DDRGK1, DDRGK domain-containing protein 1 in Bos taurus

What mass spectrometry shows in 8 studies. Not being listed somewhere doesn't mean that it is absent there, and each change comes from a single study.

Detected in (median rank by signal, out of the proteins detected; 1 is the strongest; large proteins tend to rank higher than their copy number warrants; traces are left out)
- testis — #1100 of 4400 (1 study)
- cumulus cells — #1300 of 2100 (1 study)
- myoblasts — #2000 of 4800 (1 study)
- anterior pituitary — #1900 of 3800 (1 study)
- MDBK cells (Bos taurus with Caprine alphaherpesvirus 1) — #1800 of 3100 (1 study)
- MDBK cells — #1900 of 3100 (1 study)
- kidney — #2500 of 5200 (1 study)
- submandibular gland — #2100 of 3100 (1 study)
- granulosa cells — #2500 of 4100 (1 study)